## Rattus norvegicus Wdr81 – WD repeat-containing protein 81

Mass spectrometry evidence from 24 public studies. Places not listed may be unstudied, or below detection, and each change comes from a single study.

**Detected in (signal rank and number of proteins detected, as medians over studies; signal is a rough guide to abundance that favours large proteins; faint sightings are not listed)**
• NR8383 macrophages [rank 690 of 1300 (1 study)]
• testis [rank 1500 of 2800 (1 study)]
• NR8383 cells [rank 1700 of 3700 (2 studies, 830 to 2600)]
• PC12 cells [rank 1900 of 2900 (2 studies, 1200 to 2600)]
• liver [rank 2600 of 4700 (2 studies, 1100 to 4000)]
• kidney [rank 3000 of 6200 (4 studies, 1500 to 3900)]
• INS-1 832/13 cells [rank 2200 of 3200 (1 study)]
• spinal cord [rank 3000 of 6200 (3 studies, 2400 to 3300)]
• frontal cortex [rank 3200 of 6700 (1 study)]
• hippocampus [rank 3600 of 8000 (3 studies, 3400 to 5500)]
• kidney tubules [rank 3400 of 5900 (1 study)]
• glomerulus [rank 3800 of 6200 (1 study)]
• right atrium [rank 3800 of 5700 (1 study)]
• neurointermediate lobe of pituitary [rank 4300 of 7400 (2 studies, 3800 to 4700)]
• INS-1E cells [rank 5300 of 10000 (1 study)]
• heart primordium [rank 4600 of 7200 (1 study)]

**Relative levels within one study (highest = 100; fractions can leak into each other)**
• fractions of INS-1E cells: cytoplasm 100, membranes 53, whole 53, nucleus 28

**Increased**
• membrane-enriched fraction of rat L6 myoblast cell line differentiated into myotubes; 7-day myotubes vs undifferentiated myoblasts: 1.3× (n=3)

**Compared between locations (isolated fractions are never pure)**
• Rattus norvegicus; lung vs kidney: 1.9× lower (n=4)
• Rattus norvegicus; testis vs kidney: 2.5× lower (n=4)